SPC24 Kinetochore protein SPC24 in Saccharomyces cerevisiae

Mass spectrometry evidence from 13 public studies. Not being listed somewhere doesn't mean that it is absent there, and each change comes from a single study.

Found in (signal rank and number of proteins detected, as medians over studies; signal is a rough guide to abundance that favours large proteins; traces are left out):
colonies	no. 1600 of 2500 (1 study)
cultured cells	no. 2500 of 4100 (8 studies, middle half 2300 to 2600)

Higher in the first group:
whi2 deletion vs wild type [Saccharomyces cerevisiae P1 strain colonies grown 4 days on GMA medium]: 1.6x (n=3)
psr1 psr2 double deletion vs wild type [Saccharomyces cerevisiae P1 strain colonies grown 4 days on GMA medium]: 1.8x (n=3)
tunicamycin (4 h) vs untreated, in rpn4 deletion cells [wild-type Saccharomyces cerevisiae cells grown in SCD medium]: 1.7x (n=4)
UPF3 deletion vs wild type [Saccharomyces cerevisiae cells]: 2.2x (n=4)

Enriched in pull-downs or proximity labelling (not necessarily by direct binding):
Sgo1-FLAG pull-down vs untagged control [anti-FLAG pull-downs of Sgo1-6His-3FLAG from benomyl-arrested Saccharomyces cerevisiae cells vs anti-FLAG pull-downs of untagged Sgo1 from benomyl-arrested Saccharomyces cerevisiae cells]: 5.9x (n=5)

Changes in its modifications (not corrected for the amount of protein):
T130 phosphorylation (Q04477): starvation vs exponential growth [Saccharomyces cerevisiae BY4741 cells]: 4.2x lower (n=2)